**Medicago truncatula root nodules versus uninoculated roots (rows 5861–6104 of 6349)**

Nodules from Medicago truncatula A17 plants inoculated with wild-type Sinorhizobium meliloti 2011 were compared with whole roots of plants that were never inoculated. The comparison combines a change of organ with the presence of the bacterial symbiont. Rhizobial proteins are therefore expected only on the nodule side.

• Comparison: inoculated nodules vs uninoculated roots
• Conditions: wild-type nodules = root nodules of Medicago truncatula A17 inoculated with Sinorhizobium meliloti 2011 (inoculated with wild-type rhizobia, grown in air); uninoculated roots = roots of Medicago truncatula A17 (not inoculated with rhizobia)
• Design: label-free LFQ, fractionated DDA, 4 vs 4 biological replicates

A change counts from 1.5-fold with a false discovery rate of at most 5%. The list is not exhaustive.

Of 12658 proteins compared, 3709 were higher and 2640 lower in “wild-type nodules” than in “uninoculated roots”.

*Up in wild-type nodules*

| gene or accession | name | fold | replicates agreeing | q |
| --- | --- | --- | --- | --- |
| 25498479 | Expansin | 1.6-fold | 4/4 | 0.01 |
| 25492724 | Dolichyl-diphosphooligosaccharide--protein glycosyltransferase 48 kDa subunit | 1.6-fold | 4/4 | 0.0007 |
| 11418571 | Putative transcription factor C3H family | 1.6-fold | 4/4 | 0.03 |
| 11410693 | DDRGK domain protein | 1.6-fold | 4/4 | 0.003 |
| 11435887 | Potassium efflux antiporter | 1.6-fold | 4/4 | 0.003 |
| 11422911 | Putative RNA recognition motif domain, nucleotide-binding alpha-beta plait domain-containing protein | 1.6-fold | 4/4 | 0.04 |
| 11440944 | Long-chain acyl-CoA synthetase | 1.6-fold | 4/4 | 0.001 |
| 11446320 | Glycerol-3-phosphate acyltransferase | 1.6-fold | 4/4 | 0.01 |
| 11426758 | 60S ribosomal protein L18a | 1.6-fold | 4/4 | 0.01 |
| 25492103 | TraB family protein | 1.6-fold | 4/4 | 0.002 |
| 11416659 | Putative RNA polymerase II, Rpb4 | 1.6-fold | 4/4 | 0.02 |
| 11414391 | Late embryogenesis abundant protein | 1.6-fold | 3/3 | 0.05 |
| A0A072UH35 | Uncharacterized protein | 1.6-fold | 4/4 | 0.009 |
| MTR_8g033040 | Peroxisomal membrane protein PEX16 | 1.6-fold | 4/4 | 0.005 |
| A0A072TV74 | 40S ribosomal protein S2-4 | 1.6-fold | 4/4 | 0.0008 |
| MTR_1g045800 | Ras-GTPase-activating protein-binding protein | 1.6-fold | 4/4 | 0.03 |
| 11438251 | Makorin RING-zinc-finger protein | 1.6-fold | 4/4 | 0.04 |
| A0A072V0Q2 | Methyl-CpG-binding domain protein | 1.6-fold | 4/4 | 0.008 |
| 11419925 | ATP-dependent zinc metalloprotease FTSH-like protein | 1.6-fold | 4/4 | 0.002 |
| 25498194 | 40S ribosomal protein S8 | 1.6-fold | 4/4 | 0.002 |
| 25493057 | Putative small GTPase superfamily, P-loop containing nucleoside triphosphate hydrolase | 1.6-fold | 4/4 | 0.004 |
| 11446941 | Receptor-like kinase | 1.6-fold | 4/4 | 0.03 |
| 11416440 | Uroporphyrinogen decarboxylase | 1.6-fold | 4/4 | 0.03 |
| A0A072TT13 | Pre-mRNA splicing factor ATP-dependent RNA helicase | 1.6-fold | 4/4 | 0.003 |
| 11435261 | Xyloglucan endotransglucosylase/hydrolase | 1.6-fold | 4/4 | 0.003 |
| MTR_2g093960 | C2H2-type zinc finger protein | 1.6-fold | 4/4 | 0.02 |
| 11405373 | Putative nucleotide-binding alpha-beta plait domain-containing protein | 1.6-fold | 4/4 | 0.04 |
| A0A072TXQ6 | Phosphoglucan phosphatase LSF1 | 1.6-fold | 4/4 | 0.002 |
| 25491863 | Calmodulin-binding protein, putative | 1.6-fold | 4/4 | 0.006 |
| 11430849 | DEAD-box ATP-dependent RNA helicase | 1.6-fold | 4/4 | 0.003 |
| 25490148 | Cytoplasmic-like arginine-tRNA ligase | 1.6-fold | 4/4 | 0.001 |
| A2Q4Q1 | CIP7, related | 1.6-fold | 4/4 | 0.004 |
| A0A072UKW6 | FAR-RED impaired response-like protein | 1.6-fold | 4/4 | 0.02 |
| A0A072VBC3 | OPT family oligopeptide transporter | 1.6-fold | 4/4 | 0.04 |
| A0A072VSE8 | Aluminum induced protein with YGL and LRDR motif protein | 1.6-fold | 4/4 | 0.007 |
| 11427992 | Putative peptidase S54, rhomboid domain-containing protein | 1.6-fold | 4/4 | 0.001 |
| 25489857 | DNA polymerase | 1.6-fold | 4/4 | 0.003 |
| B7FN54 | 40S ribosomal protein S27 | 1.6-fold | 4/4 | 0.002 |
| A0A072TTU0 | Auxilin-like protein | 1.6-fold | 4/4 | 0.02 |
| G7LAR3 | Lung seven transmembrane receptor family protein | 1.6-fold | 4/4 | 0.03 |
| 11408847 | HSP90 co-chaperone | 1.6-fold | 4/4 | 0.02 |
| 11434643 | DUF573 family protein | 1.6-fold | 4/4 | 0.006 |
| 11415643 | Ubiquinone biosynthesis protein coq-8, putative | 1.5-fold | 4/4 | 0.05 |
| 11419143 | DNA-directed RNA polymerase II | 1.5-fold | 4/4 | 0.001 |
| 11433870 | Chaperone DnaJ-domain protein | 1.5-fold | 4/4 | 0.03 |
| 25480323 | Pentatricopeptide (PPR) repeat protein | 1.5-fold | 4/4 | 0.007 |
| 11441439 | Alkaline phytoceramidase | 1.5-fold | 4/4 | 0.009 |
| A0A072TY87 | Uncharacterized protein | 1.5-fold | 4/4 | 0.003 |
| 11436130 | Putative cystathionine beta-synthase | 1.5-fold | 4/4 | 0.04 |
| 25490724 | Fasciclin-like arabinogalactan protein | 1.5-fold | 4/4 | 0.01 |
| A0A072U502 | Putative transcription factor C3H family | 1.5-fold | 4/4 | 0.005 |
| A0A072VH23 | Methyltransferase | 1.5-fold | 4/4 | 0.02 |
| 25491890 | Protein RFT1 homolog | 1.5-fold | 4/4 | 0.03 |
| MTR_4g123110 | Calcium-dependent lipid-binding-like protein | 1.5-fold | 4/4 | 0.0007 |
| G7JEW5 | p-loop nucleoside triphosphate hydrolase superfamily protein | 1.5-fold | 4/4 | 0.0008 |
| G7JGG3 | AT-hook motif nuclear-localized protein | 1.5-fold | 4/4 | 0.03 |
| 11440830 | 40S ribosomal protein S14 | 1.5-fold | 4/4 | 0.0002 |
| 11444192 | Peroxidase | 1.5-fold | 4/4 | 0.001 |
| 25482128 | 60S ribosomal protein L13 | 1.5-fold | 4/4 | 0.0005 |
| 11445799 | Phosphatidylglycerolphosphate synthase | 1.5-fold | 4/4 | 0.007 |
| 11446423 | Heat shock protein 70 (HSP70)-interacting protein, putative | 1.5-fold | 4/4 | 0.002 |
| G7KN51 | 40S ribosomal protein S7 | 1.5-fold | 4/4 | 0.003 |
| 11433265 | Threonine dehydratase | 1.5-fold | 4/4 | 0.005 |
| A0A072VGP8 | Transmembrane protein, putative | 1.5-fold | 4/4 | 0.02 |
| A0A072VYK9 | Haloacid dehalogenase-like hydrolase | 1.5-fold | 4/4 | 0.04 |
| 25501002 | Nucleotidyltransferase family protein | 1.5-fold | 4/4 | 0.003 |
| 25489816 | Putative transcription regulator IWS1 family | 1.5-fold | 4/4 | 0.003 |
| MTR_2g092960 | Myb/SANT-like DNA-binding domain protein | 1.5-fold | 4/4 | 0.003 |
| A0A072TMM9 | Nucleotidyltransferase | 1.5-fold | 4/4 | 0.005 |
| 11413408 | Putative thioredoxin-like, peroxiredoxin-like FAM213/AAED1 protein | 1.5-fold | 4/4 | 0.009 |
| MTR_2g437060 | mTERF protein | 1.5-fold | 4/4 | 0.01 |
| 25489149 | RNA recognition motif | 1.5-fold | 4/4 | 0.01 |
| 11421160 | Cell division control-like protein | 1.5-fold | 4/4 | 0.01 |
| MTR_2g028230 | Sodium/hydrogen exchanger | 1.5-fold | 4/4 | 0.008 |
| 25485016 | Cleavage stimulating factor, putative | 1.5-fold | 4/4 | 0.04 |
| 11439965 | Peptidylprolyl isomerase | 1.5-fold | 4/4 | 0.0009 |
| G7IG78 | Transmembrane protein, putative | 1.5-fold | 4/4 | 0.009 |
| 25496201 | Oxidoreductase family, NAD-binding rossmann fold protein | 1.5-fold | 4/4 | 0.006 |
| 25491785 | Dimethylallyl, adenosine tRNA methylthiotransferase | 1.5-fold | 4/4 | 0.006 |
| 25484199 | Putative exostosin | 1.5-fold | 4/4 | 0.004 |
| A0A072US56 | WD repeat protein DWA1 | 1.5-fold | 4/4 | 0.01 |
| MTR_3g111330 | Zinc-binding dehydrogenase family oxidoreductase | 1.5-fold | 4/4 | 0.004 |
| G7J4X7 | Putative DNA polymerase III, clamp loader complex, gamma/delta/delta subunit | 1.5-fold | 4/4 | 0.001 |
| 25483244 | Lipoyl synthase, chloroplastic | 1.5-fold | 4/4 | 0.01 |
| 11439454 | Putative transcription factor C3H family | 1.5-fold | 4/4 | 0.004 |
| 11406280 | Phosphatidylinositol-3,4,5-trisphosphate 3-phosphatase | 1.5-fold | 4/4 | 0.01 |
| A0A072UT04 | Putative transcription factor C2H2 family | 1.5-fold | 4/4 | 0.008 |
| 25492711 | 4-hydroxy-3-methylbut-2-enyl diphosphate reductase | 1.5-fold | 4/4 | 0.002 |
| 11407482 | Transcriptional adapter | 1.5-fold | 4/4 | 0.02 |
| 25492817 | Centromere/microtubule-binding protein | 1.5-fold | 4/4 | 0.004 |
| 11418634 | Poly(RC)-binding-like protein | 1.5-fold | 4/4 | 0.0007 |
| 25483154 | Guanine nucleotide-binding-like protein | 1.5-fold | 4/4 | 0.003 |
| G7KRS9 | CW-type zinc-finger protein | 1.5-fold | 4/4 | 0.02 |
| 25497467 | Apoptosis antagonizing transcription factor | 1.5-fold | 4/4 | 0.02 |
| 11423565 | Transmembrane 9 superfamily member | 1.5-fold | 4/4 | 0.007 |
| MTR_1g442830 | Nop14 nucleolar-like protein | 1.5-fold | 4/4 | 0.02 |
| A0A072V7C0 | LEM3 (Ligand-effect modulator 3) family protein | 1.5-fold | 4/4 | 0.05 |
| A0A072W005 | Ribosomal protein S13P/S18e | 1.5-fold | 4/4 | 0.001 |
| MTR_1g098540 | 60S ribosomal protein L3B | 1.5-fold | 4/4 | 0.001 |
| MTR_2g023120 | Peptidyl-prolyl cis-trans isomerase | 1.5-fold | 4/4 | 0.01 |
| 11421104 | DEAD-box ATP-dependent RNA helicase | 1.5-fold | 4/4 | 0.003 |
| MTR_1g073000 | Polyadenylate-binding protein II | 1.5-fold | 4/4 | 0.02 |
| 11429686 | Peroxidase | 1.5-fold | 4/4 | 0.04 |
| A0A072VRM2 | Putative transcription factor WD40-like family | 1.5-fold | 4/4 | 0.02 |
| 11415887 | Glycine cleavage T-protein aminomethyltransferase | 1.5-fold | 4/4 | 0.01 |
| 11433997 | Queuosine salvage protein | 1.5-fold | 3/3 | 0.05 |
| 11428070 | BZIP transcription factor | 1.5-fold | 4/4 | 0.007 |
| MTR_4g021755 | RHOMBOID-like protein | 1.5-fold | 4/4 | 0.04 |
| 11426593 | Acetolactate synthase, small subunit | 1.5-fold | 4/4 | 0.003 |
| A0A072UDZ4 | Neutral amino acid transporter | 1.5-fold | 4/4 | 0.01 |
| MTR_5g046240 | RPAP1-like, carboxy-terminal protein | 1.5-fold | 4/4 | 0.005 |
| 25483593 | Pre-rRNA processing protein Rrp5 | 1.5-fold | 4/4 | 0.002 |
| A0A072U370 | BZIP transcription factor family protein | 1.5-fold | 4/4 | 0.04 |
| 25483846 | Putative transcription factor Hap3/NF-YB family | 1.5-fold | 4/4 | 0.02 |
| 11445044 | Subtilisin-like serine protease | 1.5-fold | 4/4 | 0.02 |
| A0A072UT14 | Plant/F27B13-30 protein | 1.5-fold | 4/4 | 0.007 |
| MTR_4g075060 | Enhancer OF AG-4-like protein, putative | 1.5-fold | 4/4 | 0.03 |
| 11409799 | Chaperone DnaJ-domain protein | 1.5-fold | 4/4 | 0.007 |
| A0A072VQK3 | Lipase | 1.5-fold | 4/4 | 0.01 |
| G7JQP3 | Uncharacterized protein | 1.5-fold | 4/4 | 0.02 |
| 11437314 | Multiprotein bridging factor 1b-like protein | 1.5-fold | 4/4 | 0.02 |
| 11431765 | DNA-directed RNA polymerase subunit | 1.5-fold | 3/3 | 0.03 |

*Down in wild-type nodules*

| gene or accession | description | fold | replicates agreeing | q |
| --- | --- | --- | --- | --- |
| G7KGE4 | Putative transcription factor interactor and regulator Znf-B family | 1.6-fold | 3/3 | 0.01 |
| 11407662 | Prefoldin subunit 3 | 1.6-fold | 4/4 | 0.01 |
| MTR_1g055300 | Fe-S protein assembly co-chaperone HscB | 1.6-fold | 3/3 | 0.01 |
| G7L3I4 | Phosphomannomutase | 1.6-fold | 4/4 | 0.009 |
| 11430810 | CDPK-related kinase | 1.6-fold | 4/4 | 0.002 |
| 11410295 | 50S ribosomal protein L7/L12 | 1.6-fold | 3/3 | 0.02 |
| 11411545 | RAB GTPase-like protein A1D | 1.6-fold | 4/4 | 0.0008 |
| G7IG95 | Inactive purple acid phosphatase-like protein | 1.6-fold | 4/4 | 0.01 |
| 25490283 | Prolyl oligopeptidase-like protein | 1.6-fold | 4/4 | 0.003 |
| 11408124 | LRR receptor-like kinase | 1.6-fold | 4/4 | 0.003 |
| A0A072VQ10 | RING-type E3 ubiquitin transferase | 1.6-fold | 4/4 | 0.007 |
| 11440532 | Cytochrome P450 family 71 protein | 1.6-fold | 4/4 | 0.03 |
| G7JUD3 | Plasma membrane ATPase | 1.6-fold | 4/4 | 0.0001 |
| G7K710 | Serine/threonine-protein phosphatase | 1.6-fold | 4/4 | 0.001 |
| G7KBX5 | Peroxisomal membrane carrier protein | 1.6-fold | 4/4 | 0.01 |
| 25492968 | Emp24/gp25L/p24 family protein | 1.6-fold | 4/4 | 0.001 |
| 11425956 | Isocitrate dehydrogenase | 1.6-fold | 4/4 | 0.0004 |
| G7J3M0 | Iron-sulfur cluster scaffold protein NFU4 | 1.6-fold | 4/4 | 0.003 |
| MTR_3g072680 | Aspartate aminotransferase family protein | 1.6-fold | 4/4 | 0.004 |
| 11431305 | Phosphoribosylglycinamide formyltransferase | 1.6-fold | 4/4 | 0.002 |
| 25495233 | Putative carboxylesterase | 1.6-fold | 4/4 | 0.003 |
| A2Q2Z0 | Putative S-adenosyl-L-methionine-dependent methyltransferase | 1.6-fold | 4/4 | 0.05 |
| G7ISG9 | Serine/Threonine-kinase PBS1-like protein | 1.6-fold | 4/4 | 0.005 |
| G7IYL6 | Bacterial trigger factor protein | 1.6-fold | 4/4 | 0.01 |
| 11439570 | Pyrophosphate--fructose 6-phosphate 1-phosphotransferase subunit beta | 1.6-fold | 4/4 | 0.006 |
| 25498706 | DUF740 family protein | 1.6-fold | 4/4 | 0.01 |
| MTR_1g087440 | CTP synthase | 1.6-fold | 4/4 | 0.006 |
| 11411381 | Alpha-soluble NSF attachment protein | 1.6-fold | 4/4 | 0.0002 |
| MTR_7g013770 | Exocyst subunit Exo70 family protein | 1.6-fold | 4/4 | 0.006 |
| 11422618 | Guanosine nucleotide diphosphate dissociation inhibitor | 1.6-fold | 4/4 | 0.0002 |
| 25490867 | Non-specific phospholipase C4 | 1.6-fold | 4/4 | 0.005 |
| MTR_4g090620 | 3-dehydroquinate dehydratase/shikimate dehydrogenase | 1.6-fold | 4/4 | 0.003 |
| 25493746 | Putative SOUL heme-binding protein | 1.6-fold | 4/4 | 0.0008 |
| 25485126 | Aluminum induced protein with YGL and LRDR motif protein | 1.6-fold | 4/4 | 0.02 |
| 25494321 | Nudix hydrolase superfamily protein | 1.6-fold | 4/4 | 0.006 |
| A0A072TYI2 | ABC transporter B family protein | 1.6-fold | 4/4 | 0.003 |
| G7LJD3 | EF hand calcium-binding family protein | 1.6-fold | 4/4 | 0.008 |
| 25493521 | Metal transporter Nramp3 protein | 1.6-fold | 4/4 | 0.05 |
| 25502442 | ICE-like protease (Caspase) p20 domain protein | 1.6-fold | 4/4 | 0.0002 |
| 25483935 | Phosphatidylinositol 4-phosphate 5-kinase | 1.6-fold | 4/4 | 0.001 |
| 11409724 | NB-ARC domain disease resistance protein | 1.6-fold | 4/4 | 0.004 |
| 11442243 | Copper transporter | 1.6-fold | 4/4 | 0.003 |
| 25492218 | Serine/Threonine-kinase Nek4 | 1.6-fold | 4/4 | 0.02 |
| 11439989 | Putative mitochondrial carrier protein | 1.6-fold | 4/4 | 0.002 |
| 11430291 | Phospholipase D | 1.6-fold | 4/4 | 0.002 |
| 11435670 | Flavonoid O-methyltransferase-like protein | 1.6-fold | 4/4 | 0.02 |
| 25493338 | Cyclin-dependent kinase | 1.6-fold | 4/4 | 0.003 |
| CYP83E9 | Cytochrome P450 family 71 protein | 1.6-fold | 4/4 | 0.006 |
| A0A072VBW0 | General regulatory factor 2 | 1.6-fold | 4/4 | 0.002 |
| 11408680 | Glutathione S-transferase, amino-terminal domain protein | 1.6-fold | 4/4 | 0.001 |
| 25486320 | Putative cellular retinaldehyde binding/alpha-tocopherol transport, GOLD domain, CRAL/TRIO | 1.6-fold | 4/4 | 0.003 |
| G7J6W0 | Dipeptidyl peptidase IV-like protein | 1.6-fold | 4/4 | 0.001 |
| A0A072VRA5 | Carbon-nitrogen family hydrolase | 1.6-fold | 4/4 | 0.03 |
| 11443421 | Serine/threonine-protein phosphatase | 1.6-fold | 4/4 | 0.004 |
| A0A072VFE5 | Inositol-pentakisphosphate 2-kinase | 1.6-fold | 4/4 | 0.0003 |
| G7IUH7 | Beta-galactosidase | 1.6-fold | 4/4 | 0.004 |
| 25493004 | Carboxypeptidase | 1.6-fold | 4/4 | 0.003 |
| G7K600 | Non-specific serine/threonine protein kinase | 1.6-fold | 4/4 | 0.002 |
| 11436249 | Receptor-like kinase | 1.6-fold | 4/4 | 0.004 |
| G7KFG8 | Calmodulin-domain kinase CDPK protein | 1.6-fold | 4/4 | 0.0005 |
| 11413919 | Calmodulin-binding transcription activator | 1.6-fold | 4/4 | 0.009 |
| 11415271 | UDP-glucose 6-dehydrogenase | 1.6-fold | 4/4 | 0.01 |
| CAD1 | Cinnamyl alcohol dehydrogenase 1 | 1.6-fold | 4/4 | 0.003 |
| 11428684 | PfkB family carbohydrate kinase | 1.6-fold | 4/4 | 0.03 |
| 25489346 | NAD(P)-binding rossmann-fold protein | 1.6-fold | 4/4 | 0.002 |
| 11431027 | Thioredoxin-like protein | 1.6-fold | 4/4 | 0.009 |
| 11433462 | GDSL-like lipase/acylhydrolase | 1.6-fold | 4/4 | 0.008 |
| 11421390 | Putative ribose-5-phosphate isomerase | 1.6-fold | 4/4 | 0.001 |
| 11445329 | Serine/Threonine kinase family protein | 1.6-fold | 4/4 | 0.04 |
| A2SXR2 | Uricase | 1.6-fold | 4/4 | 0.03 |
| G7IM41 | Phloem filament protein PP1 | 1.6-fold | 4/4 | 0.006 |
| 11411425 | Histone-lysine N-methyltransferase | 1.6-fold | 4/4 | 0.03 |
| G7IQ31 | Phosphoglycolate phosphatase | 1.6-fold | 4/4 | 0.007 |
| MTR_8g079355 | NBS-LRR resistance protein | 1.6-fold | 4/4 | 0.04 |
| 11429823 | Vacuolar protein sorting-associated protein 29 | 1.6-fold | 4/4 | 0.002 |
| MTR_2g098850 | Cyclin-like protein | 1.6-fold | 4/4 | 0.001 |
| A7UQT0 | Oligopeptide transporter OPT family protein | 1.6-fold | 4/4 | 0.003 |
| A0A072V5C2 | Elongation factor Tu GTP-binding domain protein | 1.6-fold | 4/4 | 0.007 |
| 11414613 | Phototropic-responsive NPH3 family protein | 1.6-fold | 4/4 | 0.005 |
| 25498855 | Alpha-galactosidase | 1.6-fold | 4/4 | 0.005 |
| 11406064 | Serine/threonine-protein phosphatase | 1.6-fold | 4/4 | 0.02 |
| MTR_8g088590 | Integrin-linked kinase family protein | 1.6-fold | 4/4 | 0.0009 |
| MTR_8g088760 | Cysteine-rich RLK (Receptor-like kinase) protein | 1.6-fold | 4/4 | 0.02 |
| G7IBU3 | Gigantea protein 1B | 1.6-fold | 4/4 | 0.01 |
| G7L826 | Cofilin/actin-depolymerizing factor-like protein | 1.6-fold | 4/4 | 0.009 |
| A0A072UK26 | Nutrient reservoir protein, putative | 1.6-fold | 4/4 | 0.002 |
| MTR_1g044020 | Rpp4C3 | 1.6-fold | 4/4 | 0.02 |
| 25501145 | Polyketide cyclase/dehydrase and lipid transporter | 1.6-fold | 4/4 | 0.007 |
| 25481877 | Putative cadmium-transporting ATPase | 1.6-fold | 4/4 | 0.05 |
| MTR_3g035660 | Ribosomal protein S7 | 1.6-fold | 4/4 | 0.04 |
| 25487490 | AP-2 complex subunit alpha | 1.6-fold | 4/4 | 0.0003 |
| 11440276 | EF hand calcium-binding family protein | 1.6-fold | 4/4 | 0.008 |
| 11434432 | Glucose-6-phosphate isomerase | 1.6-fold | 4/4 | 0.01 |
| 11432729 | Aldo/keto reductase family oxidoreductase | 1.6-fold | 4/4 | 0.03 |
| G7KPA2 | Eukaryotic translation initiation factor 6 | 1.6-fold | 4/4 | 0.02 |
| 25491723 | Peroxidase | 1.6-fold | 4/4 | 0.02 |
| 11446923 | Malic enzyme | 1.6-fold | 4/4 | 0.0004 |
| G7LFS3 | MACPF domain protein | 1.6-fold | 4/4 | 0.001 |
| 25501552 | Putative hexosyltransferase | 1.6-fold | 4/4 | 0.02 |
| MTR_1g075480 | Putative tetratricopeptide-like helical domain-containing protein | 1.6-fold | 4/4 | 0.01 |
| 25489089 | Cytochrome P450 family 71 protein | 1.6-fold | 4/4 | 0.006 |
| 25499344 | Putative triose-phosphate isomerase | 1.6-fold | 4/4 | 0.01 |
| 11420022 | CS domain protein | 1.6-fold | 4/4 | 0.02 |
| 25501292 | Potassium transporter | 1.6-fold | 4/4 | 0.0008 |
| A0A072VAE6 | Putative S-adenosyl-L-methionine-dependent methyltransferase | 1.6-fold | 4/4 | 0.03 |
| 11432382 | Nitrate transporter 1 | 1.6-fold | 4/4 | 0.002 |
| 11430551 | Endo-beta-mannosidase-like mannosylglycoprotein | 1.6-fold | 4/4 | 0.006 |
| 25492671 | PfkB family carbohydrate kinase | 1.6-fold | 4/4 | 0.006 |
| 11433945 | Fasciclin-like arabinogalactan protein | 1.6-fold | 4/4 | 0.002 |
| 11429318 | 4-coumarate:CoA ligase-like protein | 1.6-fold | 4/4 | 0.02 |
| G7KA58 | Putative CRAL-TRIO lipid binding domain, CRAL/TRIO domain-containing protein | 1.6-fold | 4/4 | 0.004 |
| 25499471 | Late embryogenesis abundant hydroxyproline-rich glycoprotein | 1.6-fold | 4/4 | 0.008 |
| G7JHQ3 | 2OG-Fe(II) oxygenase family oxidoreductase | 1.6-fold | 4/4 | 0.004 |
| MTR_2g022990 | Uncharacterized protein | 1.6-fold | 4/4 | 0.05 |
| 11426249 | Fatty acyl-CoA synthetase family protein | 1.6-fold | 4/4 | 0.04 |
| A0A072VGX4 | Allantoate amidohydrolase | 1.6-fold | 4/4 | 0.02 |
| 25502047 | DUF2365 family protein | 1.6-fold | 4/4 | 0.04 |
| MTR_1g097690 | Type I inositol-1,4,5-trisphosphate 5-phosphatase | 1.6-fold | 4/4 | 0.03 |
| 11437128 | Glutathione S-transferase-related protein | 1.6-fold | 4/4 | 0.003 |
| G7KXR3 | Peptidylprolyl isomerase | 1.6-fold | 4/4 | 0.04 |
| 25501769 | Amidase C869.01-like protein, putative | 1.6-fold | 4/4 | 0.009 |
| A0A072VDB4 | Putative aminoacyltransferase, E1 ubiquitin-activating enzyme | 1.6-fold | 4/4 | 0.01 |